Equus caballus PSMC1 – Proteasome 26S subunit, ATPase 1 [A0A9L0R502]

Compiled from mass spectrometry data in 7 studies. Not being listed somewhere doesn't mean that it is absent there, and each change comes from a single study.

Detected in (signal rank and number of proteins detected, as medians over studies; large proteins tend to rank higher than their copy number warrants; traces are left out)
myofibroblasts: #290 of 3200 (1 study)
right ventricle: #630 of 4600 (1 study)
superficial digital flexor tendon: #810 of 4600 (1 study)
right atrium: #790 of 3900 (2 studies, 600 to 980)
deep digital flexor tendon: #820 of 3900 (1 study)
left ventricle: #780 of 3600 (2 studies, 620 to 960)
common digital extensor tendon: #820 of 3800 (1 study)
articular cartilage: #720 of 3000 (1 study)
left atrium: #890 of 3100 (3 studies, 660 to 1100)
endometrium: #760 of 2000 (1 study)